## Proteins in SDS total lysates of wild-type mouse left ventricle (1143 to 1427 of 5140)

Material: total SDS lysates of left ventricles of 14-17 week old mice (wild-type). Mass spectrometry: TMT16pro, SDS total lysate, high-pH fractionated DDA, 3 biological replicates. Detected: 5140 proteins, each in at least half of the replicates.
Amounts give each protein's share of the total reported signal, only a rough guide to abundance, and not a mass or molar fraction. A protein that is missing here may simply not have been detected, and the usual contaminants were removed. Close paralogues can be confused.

| gene | protein | abundance (ppm) |
| --- | --- | --- |
| H2-Q10 | H-2 class I histocompatibility antigen, Q10 alpha chain | 87 |
| Purb | Transcriptional regulator protein Pur-beta | 87 |
| Gvin1 | Interferon-induced very large GTPase 1 | 87 |
| Top1 | DNA topoisomerase 1 | 87 |
| Ruvbl1 | RuvB-like 1 | 87 |
| C9 | Complement component C9 | 86 |
| Arpc4 | Actin-related protein 2/3 complex subunit 4 | 86 |
| Pnp | Purine nucleoside phosphorylase | 86 |
| Gnb4 | Guanine nucleotide-binding protein subunit beta-4 | 86 |
| Eif3b | Eukaryotic translation initiation factor 3 subunit B | 86 |
| Ndufaf2 | NADH dehydrogenase [ubiquinone] 1 alpha subcomplex assembly factor 2 | 86 |
| Usp15 | Ubiquitin carboxyl-terminal hydrolase 15 | 86 |
| G6pdx | Glucose-6-phosphate 1-dehydrogenase X | 85 |
| Nppa | Natriuretic peptides A | 85 |
| Bcl2l13 | Bcl-2-like protein 13 | 85 |
| Clasp2 | CLIP-associating protein 2 | 85 |
| Mrpl24 | Large ribosomal subunit protein uL24m | 85 |
| Emilin1 | EMILIN-1 | 85 |
| Gsta4 | Glutathione S-transferase A4 | 85 |
| Tacc2 | Transforming acidic coiled-coil-containing protein 2 | 85 |
| Ace | Angiotensin-converting enzyme | 85 |
| Xpo7 | Exportin-7 | 85 |
| Mtfp1 | Mitochondrial fission process protein 1 | 85 |
| Map1a | Microtubule-associated protein 1A | 84 |
| Park7 | Parkinson disease protein 7 homolog | 84 |
| Slc30a9 | Proton-coupled zinc antiporter SLC30A9, mitochondrial | 84 |
| Ndufb9 | NADH dehydrogenase [ubiquinone] 1 beta subcomplex subunit 9 | 84 |
| Ykt6 | Synaptobrevin homolog YKT6 | 84 |
| Myo1d | Unconventional myosin-Id | 84 |
| Ddx21 | Nucleolar RNA helicase 2 | 84 |
| Rbm14 | RNA-binding protein 14 | 84 |
| Snrpd2 | Small nuclear ribonucleoprotein Sm D2 | 84 |
| Thop1 | Thimet oligopeptidase | 83 |
| Rps21 | Small ribosomal subunit protein eS21 | 83 |
| Prdx5 | Peroxiredoxin-5, mitochondrial | 83 |
| Gnai2 | Guanine nucleotide-binding protein G(i) subunit alpha-2 | 83 |
| Rpl18a | Large ribosomal subunit protein eL20 | 83 |
| Ptgr2 | Prostaglandin reductase 2 | 83 |
| Ago2 | Protein argonaute-2 | 83 |
| Vars2 | Valine--tRNA ligase, mitochondrial | 83 |
| Rab3gap2 | Rab3 GTPase-activating protein non-catalytic subunit | 83 |
| Cfl1 | Cofilin-1 | 83 |
| Ptgis | Prostacyclin synthase | 83 |
| Mlf1 | Myeloid leukemia factor 1 | 83 |
| C8a | Complement component C8 alpha chain | 83 |
| Safb | Scaffold attachment factor B1 | 83 |
| Rcc1 | Regulator of chromosome condensation | 83 |
| Mia2 | Melanoma inhibitory activity protein 2 | 82 |
| Wfs1 | Wolframin | 82 |
| Mfn2 | Mitofusin-2 | 82 |
| Mapt | Microtubule-associated protein tau | 82 |
| Nlrx1 | NLR family member X1 | 82 |
| Palm | Paralemmin-1 | 82 |
| Rab18 | Ras-related protein Rab-18 | 82 |
| Atp6v0a1 | V-type proton ATPase 116 kDa subunit a 1 | 82 |
| Erc1 | ELKS/Rab6-interacting/CAST family member 1 | 82 |
| Cbr1 | Carbonyl reductase [NADPH] 1 | 81 |
| Me1 | NADP-dependent malic enzyme | 81 |
| Plcb4 | 1-phosphatidylinositol 4,5-bisphosphate phosphodiesterase | 81 |
| St13 | Hsc70-interacting protein | 81 |
| Pdk4 | [Pyruvate dehydrogenase (acetyl-transferring)] kinase isozyme 4, mitochondrial | 81 |
| Hsd17b10 | 3-hydroxyacyl-CoA dehydrogenase type-2 | 81 |
| Akap12 | A-kinase anchor protein 12 | 81 |
| Ptcd2 | Pentatricopeptide repeat-containing protein 2, mitochondrial | 81 |
| Pabpc1 | Polyadenylate-binding protein 1 | 81 |
| Rnh1 | Ribonuclease inhibitor | 81 |
| Hnrnph2 | Heterogeneous nuclear ribonucleoprotein H2 | 80 |
| Arhgef7 | Rho guanine nucleotide exchange factor 7 | 80 |
| Dync1li2 | Cytoplasmic dynein 1 light intermediate chain 2 | 80 |
| Golga2 | Golgin subfamily A member 2 | 80 |
| Opa3 | Optic atrophy 3 protein homolog | 80 |
| Hsph1 | Heat shock protein 105 kDa | 80 |
| Eml2 | Echinoderm microtubule-associated protein-like 2 | 80 |
| Inpp5a | Inositol polyphosphate-5-phosphatase A | 80 |
| Edf1 | Endothelial differentiation-related factor 1 | 80 |
| Cops7a | COP9 signalosome complex subunit 7a | 80 |
| Wars1 | Tryptophan--tRNA ligase, cytoplasmic | 80 |
| Cacybp | Calcyclin-binding protein | 79 |
| Fermt3 | Fermitin family homolog 3 | 79 |
| Myh8 | Myosin-8 | 79 |
| Prkg1 | cGMP-dependent protein kinase 1 | 79 |
| Glod4 | Glyoxalase domain-containing protein 4 | 79 |
| Osbpl8 | Oxysterol-binding protein-related protein 8 | 79 |
| Ufl1 | E3 UFM1-protein ligase 1 | 79 |
| Abcf2 | ATP-binding cassette sub-family F member 2 | 79 |
| FAM120A | Constitutive coactivator of PPAR-gamma-like protein 1 | 79 |
| Col2a1 | Collagen alpha-1(II) chain | 79 |
| Nckap1 | Nck-associated protein 1 | 79 |
| Kif13a | Kinesin-like protein KIF13A | 79 |
| Lars2 | Probable leucine--tRNA ligase, mitochondrial | 79 |
| Pln | Phospholamban | 78 |
| Mrpl11 | Large ribosomal subunit protein uL11m | 78 |
| Dpp3 | Dipeptidyl peptidase 3 | 78 |
| Guf1 | Translation factor Guf1, mitochondrial | 78 |
| Pecam1 | Platelet endothelial cell adhesion molecule | 78 |
| Dnajc3 | DnaJ homolog subfamily C member 3 | 78 |
| Tns2 | Tensin-2 | 78 |
| Faf1 | FAS-associated factor 1 | 78 |
| Mrpl3 | Large ribosomal subunit protein uL3m | 78 |
| Igkc | Immunoglobulin kappa constant | 78 |
| Rabgap1 | Rab GTPase-activating protein 1 | 78 |
| Gbe1 | 1,4-alpha-glucan-branching enzyme | 78 |
| Rtn2 | Reticulon-2 | 78 |
| Nqo1 | NAD(P)H dehydrogenase [quinone] 1 | 78 |
| Acot9 | Acyl-coenzyme A thioesterase 9, mitochondrial | 77 |
| Ak2 | Adenylate kinase 2, mitochondrial | 77 |
| Gnao1 | Guanine nucleotide-binding protein G(o) subunit alpha | 77 |
| Ddx6 | Probable ATP-dependent RNA helicase DDX6 | 77 |
| Ccdc47 | PAT complex subunit CCDC47 | 77 |
| Reep5 | Receptor expression-enhancing protein 5 | 77 |
| Ppp2r2a | Serine/threonine-protein phosphatase 2A 55 kDa regulatory subunit B alpha isoform | 77 |
| Appl1 | DCC-interacting protein 13-alpha | 77 |
| Nmt1 | Glycylpeptide N-tetradecanoyltransferase 1 | 77 |
| Aldh7a1 | Alpha-aminoadipic semialdehyde dehydrogenase | 76 |
| Kpna3 | Importin subunit alpha-4 | 76 |
| Mrpl28 | Large ribosomal subunit protein bL28m | 76 |
| Sugt1 | Protein SGT1 homolog | 76 |
| Abcc9 | ATP-binding cassette sub-family C member 9 | 76 |
| Suox | Sulfite oxidase, mitochondrial | 76 |
| Macrod1 | ADP-ribose glycohydrolase MACROD1 | 76 |
| Api5 | Apoptosis inhibitor 5 | 76 |
| Prep | Prolyl endopeptidase | 76 |
| Blvrb | Flavin reductase (NADPH) | 76 |
| Ap2b1 | AP-2 complex subunit beta | 76 |
| Txnrd1 | Thioredoxin reductase 1, cytoplasmic | 76 |
| Adh5 | Alcohol dehydrogenase class-3 | 76 |
| Sec23ip | SEC23-interacting protein | 76 |
| Arfgef2 | Brefeldin A-inhibited guanine nucleotide-exchange protein 2 | 75 |
| G3bp2 | Ras GTPase-activating protein-binding protein 2 | 75 |
| Pcm1 | Pericentriolar material 1 protein | 75 |
| Ythdf3 | YTH domain-containing family protein 3 | 75 |
| Bag6 | Large proline-rich protein BAG6 | 75 |
| Rras | Ras-related protein R-Ras | 75 |
| Mtdh | Protein LYRIC | 75 |
| Clint1 | Clathrin interactor 1 | 75 |
| Pspc1 | Paraspeckle component 1 | 75 |
| Srrm2 | Serine/arginine repetitive matrix protein 2 | 75 |
| Pitpna | Phosphatidylinositol transfer protein alpha isoform | 75 |
| Ddx17 | Probable ATP-dependent RNA helicase DDX17 | 75 |
| Scfd1 | Sec1 family domain-containing protein 1 | 74 |
| Cyb5r3 | NADH-cytochrome b5 reductase 3 | 74 |
| Serpina1e | Alpha-1-antitrypsin 1-5 | 74 |
| Sf3a1 | Splicing factor 3A subunit 1 | 74 |
| Psmd7 | 26S proteasome non-ATPase regulatory subunit 7 | 74 |
| Akap9 | A-kinase anchor protein 9 | 74 |
| Fbln2 | Fibulin-2 | 74 |
| Rdh14 | Retinol dehydrogenase 14 | 74 |
| Mrpl1 | Large ribosomal subunit protein uL1m | 74 |
| Rab8a | Ras-related protein Rab-8A | 74 |
| Myh2 | Myosin-2 | 73 |
| Cops3 | COP9 signalosome complex subunit 3 | 73 |
| Lclat1 | Lysocardiolipin acyltransferase 1 | 73 |
| Krt7 | Keratin, type II cytoskeletal 7 | 73 |
| Rpl31 | Large ribosomal subunit protein eL31 | 73 |
| Ca3 | Carbonic anhydrase 3 | 73 |
| Lbr | Delta(14)-sterol reductase LBR | 73 |
| Ssbp1 | Single-stranded DNA-binding protein, mitochondrial | 73 |
| Arglu1 | Arginine and glutamate-rich protein 1 | 73 |
| Nop56 | Nucleolar protein 56 | 73 |
| Rpl37a | Large ribosomal subunit protein eL43 | 73 |
| Gsr | Glutathione reductase, mitochondrial | 72 |
| Lztfl1 | Leucine zipper transcription factor-like protein 1 | 72 |
| Cad | Multifunctional protein CAD | 72 |
| Ndufa5 | NADH dehydrogenase [ubiquinone] 1 alpha subcomplex subunit 5 | 72 |
| Synm | Synemin | 72 |
| Cotl1 | Coactosin-like protein | 72 |
| Gtpbp1 | GTP-binding protein 1 | 72 |
| Rpl13 | Large ribosomal subunit protein eL13 | 72 |
| Dhrs7 | Dehydrogenase/reductase SDR family member 7 | 72 |
| Stk39 | STE20/SPS1-related proline-alanine-rich protein kinase | 72 |
| Ncln | BOS complex subunit NCLN | 72 |
| Septin2 | Septin-2 | 72 |
| Gsk3b | Glycogen synthase kinase-3 beta | 72 |
| Ubxn6 | UBX domain-containing protein 6 | 72 |
| Gbp7 | Guanylate-binding protein 7 | 71 |
| Myof | Myoferlin | 71 |
| Dnajc13 | DnaJ heat shock protein family (Hsp40) member C13 | 71 |
| Inhca | Inhibitor of carbonic anhydrase | 71 |
| Coro1b | Coronin-1B | 71 |
| Shank3 | SH3 and multiple ankyrin repeat domains protein 3 | 71 |
| Coq9 | Ubiquinone biosynthesis protein COQ9, mitochondrial | 70 |
| Cd34 | Hematopoietic progenitor cell antigen CD34 | 70 |
| Sord | Sorbitol dehydrogenase | 70 |
| Tcof1 | Treacle protein | 70 |
| Ca1 | Carbonic anhydrase 1 | 70 |
| Mpp1 | 55 kDa erythrocyte membrane protein | 70 |
| Raph1 | Ras association (RalGDS/AF-6) and pleckstrin homology domains 1 | 70 |
| Ssb | Lupus La protein homolog | 70 |
| Dpp9 | Dipeptidyl peptidase 9 | 70 |
| Insr | Insulin receptor | 70 |
| Atl3 | Atlastin-3 | 70 |
| Gda | Guanine deaminase | 70 |
| Fmod | Fibromodulin | 70 |
| Ctbp1 | C-terminal-binding protein 1 | 70 |
| Tmed7 | Transmembrane p24-trafficking protein 7 | 70 |
| Smchd1 | Structural maintenance of chromosomes flexible hinge domain-containing protein 1 | 70 |
| Gapvd1 | GTPase-activating protein and VPS9 domain-containing protein 1 | 70 |
| Flad1 | FAD synthase | 70 |
| Yars2 | Tyrosine--tRNA ligase, mitochondrial | 70 |
| Ptprm | Receptor-type tyrosine-protein phosphatase mu | 69 |
| Pdk2 | [Pyruvate dehydrogenase (acetyl-transferring)] kinase isozyme 2, mitochondrial | 69 |
| Pak2 | Serine/threonine-protein kinase PAK 2 | 69 |
| Timmdc1 | Complex I assembly factor TIMMDC1, mitochondrial | 69 |
| Lonp2 | Lon protease homolog 2, peroxisomal | 69 |
| Rpl30 | Large ribosomal subunit protein eL30 | 69 |
| Cavin3 | Caveolae-associated protein 3 | 69 |
| Ube2o | (E3-independent) E2 ubiquitin-conjugating enzyme UBE2O | 69 |
| Tubb2a | Tubulin beta-2A chain | 69 |
| Hnrnpul1 | Heterogeneous nuclear ribonucleoprotein U-like protein 1 | 69 |
| Rpl19 | Large ribosomal subunit protein eL19 | 69 |
| Atxn2 | Ataxin-2 | 69 |
| Ruvbl2 | RuvB-like 2 | 69 |
| Adamtsl5 | ADAMTS-like 5 | 69 |
| Dip2c | Disco-interacting protein 2 homolog C | 69 |
| Mcam | Cell surface glycoprotein MUC18 | 68 |
| Prkcsh | Glucosidase 2 subunit beta | 68 |
| Cacna1c | Voltage-dependent L-type calcium channel subunit alpha-1C | 68 |
| Dhx15 | ATP-dependent RNA helicase DHX15 | 68 |
| Elavl1 | ELAV-like protein 1 | 68 |
| Iigp1 | Interferon-inducible GTPase 1 | 68 |
| Acox3 | Peroxisomal acyl-coenzyme A oxidase 3 | 68 |
| Tmed2 | Transmembrane emp24 domain-containing protein 2 | 68 |
| Ehhadh | Peroxisomal bifunctional enzyme | 68 |
| Mrpl44 | Large ribosomal subunit protein mL44 | 68 |
| Emc2 | ER membrane protein complex subunit 2 | 68 |
| Lrrc59 | Leucine-rich repeat-containing protein 59 | 68 |
| Ahsg | Alpha-2-HS-glycoprotein | 68 |
| Cyfip1 | Cytoplasmic FMR1-interacting protein 1 | 68 |
| Ndufs5 | NADH dehydrogenase [ubiquinone] iron-sulfur protein 5 | 68 |
| Bag2 | BAG family molecular chaperone regulator 2 | 68 |
| Mrps27 | Small ribosomal subunit protein mS27 | 67 |
| Tbc1d9b | TBC1 domain family member 9B | 67 |
| Atp1b3 | Sodium/potassium-transporting ATPase subunit beta-3 | 67 |
| G3bp1 | Ras GTPase-activating protein-binding protein 1 | 67 |
| Mrpl9 | Large ribosomal subunit protein bL9m | 67 |
| Rhoa | Transforming protein RhoA | 67 |
| Taco1 | Translational activator of cytochrome c oxidase 1 | 67 |
| Spart | Spartin | 67 |
| Plekha6 | Pleckstrin homology domain-containing family A member 6 | 67 |
| Slc25a42 | Mitochondrial coenzyme A transporter SLC25A42 | 67 |
| Aars2 | Alanine--tRNA ligase, mitochondrial | 67 |
| Cndp2 | Cytosolic non-specific dipeptidase | 67 |
| Pik3r1 | Phosphatidylinositol 3-kinase regulatory subunit alpha | 67 |
| Khdrbs1 | KH domain-containing, RNA-binding, signal transduction-associated protein 1 | 67 |
| Mrps35 | Small ribosomal subunit protein mS35 | 67 |
| Ubap2l | Ubiquitin-associated protein 2-like | 67 |
| Col3a1 | Collagen alpha-1(III) chain | 67 |
| Naxd | ATP-dependent (S)-NAD(P)H-hydrate dehydratase | 67 |
| Alpk3 | Alpha-protein kinase 3 | 67 |
| Nolc1 | Nucleolar and coiled-body phosphoprotein 1 | 66 |
| Tars3 | Threonine--tRNA ligase 2, cytoplasmic | 66 |
| Dpp4 | Dipeptidyl peptidase 4 | 66 |
| Tmed4 | Transmembrane emp24 domain-containing protein 4 | 66 |
| Mrps5 | Small ribosomal subunit protein uS5m | 66 |
| Metap2 | Methionine aminopeptidase 2 | 66 |
| Dctn4 | Dynactin subunit 4 | 66 |
| Zmpste24 | CAAX prenyl protease 1 homolog | 66 |
| Stx4 | Syntaxin-4 | 66 |
| Ralgapb | Ral GTPase-activating protein subunit beta | 66 |
| Srp72 | Signal recognition particle subunit SRP72 | 66 |
| Ap1g1 | AP-1 complex subunit gamma-1 | 66 |
| Cyp4b1 | Cytochrome P450 4B1 | 66 |
| Prpf6 | Pre-mRNA-processing factor 6 | 66 |
| Exoc8 | Exocyst complex component 8 | 66 |
| Eif3i | Eukaryotic translation initiation factor 3 subunit I | 66 |
| Cars1 | Cysteine--tRNA ligase, cytoplasmic | 66 |
| Sgcg | Gamma-sarcoglycan | 66 |
| Pdap1 | 28 kDa heat- and acid-stable phosphoprotein | 65 |
| Rpn2 | Dolichyl-diphosphooligosaccharide--protein glycosyltransferase subunit 2 | 65 |
| Psmb5 | Proteasome subunit beta type-5 | 65 |
| Psmd4 | 26S proteasome non-ATPase regulatory subunit 4 | 65 |
| Sec31b | Protein transport protein Sec31B | 65 |
| Mgll | Monoglyceride lipase | 65 |
| C6 | Complement component C6 | 65 |
| Hmgb2 | High mobility group protein B2 | 65 |
| Zc3h15 | Zinc finger CCCH domain-containing protein 15 | 65 |
| Grhpr | Glyoxylate reductase/hydroxypyruvate reductase | 65 |
| Chmp4b | Charged multivesicular body protein 4b | 65 |
| Eif3j1 | Eukaryotic translation initiation factor 3 subunit J-A | 65 |
| Strn3 | Striatin-3 | 65 |
| Crip2 | Cysteine-rich protein 2 | 64 |
| Dhodh | Dihydroorotate dehydrogenase (quinone), mitochondrial | 64 |
| Gnpat | Dihydroxyacetone phosphate acyltransferase | 64 |
| Nadk2 | NAD kinase 2, mitochondrial | 64 |
| Pmpcb | Mitochondrial-processing peptidase subunit beta | 64 |